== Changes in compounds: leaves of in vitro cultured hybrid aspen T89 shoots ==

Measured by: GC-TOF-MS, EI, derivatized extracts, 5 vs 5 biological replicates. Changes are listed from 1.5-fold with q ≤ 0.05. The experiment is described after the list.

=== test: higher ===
Cellotriose: 140-fold, q=0.02; Raffinose: 69-fold, q=0.006; Catechin: 38-fold, q=0.02; 3-Aminopiperidin-2-one: 30-fold, q=0.04; Ornithine: 20-fold, q=0.04; Tryptophan: 20-fold, q=0.009; Galactinol: 15-fold, q=0.0002; Arginine: 13-fold, q=0.03; Heptacosane: 11-fold, q=0.004.
Glutaric acid: 5.6-fold, q=0.04; Histidine: 4.7-fold, q=0.03; Glutamine: 4.1-fold, q=0.009; Asparagine: 3.7-fold, q=0.03; Leucine: 3.2-fold, q=0.04; 4-Aminobutyric acid: 3-fold, q=0.04; Glyceric acid: 2.8-fold, q=0.03; Phenylalanine: 2.5-fold, q=0.04; Glucose 6-phosphate: 1.9-fold, q=0.03.

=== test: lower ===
Ribitol: 2.9-fold, q=0.01; Aspartic acid: 2.4-fold, q=0.02; Tyrosine: 2.4-fold, q=0.01; Benzoic acid: 1.8-fold, q=0.04; Erythritol: 1.7-fold, q=0.02; Caffeic acid: 1.7-fold, q=0.03; Glycerol: 1.7-fold, q=0.05; Threonic acid-1,4-lactone: 1.7-fold, q=0.05.

The comparison: 2.0% PEG6000 vs no PEG6000 in AtGolS2 line 5. Hybrid aspen T89 carrying Arabidopsis galactinol synthase 2 (AtGolS2) was grown in vitro for one week on medium with 2% polyethylene glycol 6000 or without it. GolS2 makes galactinol from UDP-galactose and myo-inositol, and galactinol donates galactose for raffinose synthesis. PEG lowers the water potential of the medium and imposes a drought-like stress.

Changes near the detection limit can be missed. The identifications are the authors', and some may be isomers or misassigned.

Raffinose and galactinol rise strongly under PEG in this line, as do arginine, ornithine and its lactam 3-aminopiperidin-2-one. This is one transgenic insertion line, and its response is best judged alongside wild type and an independent line.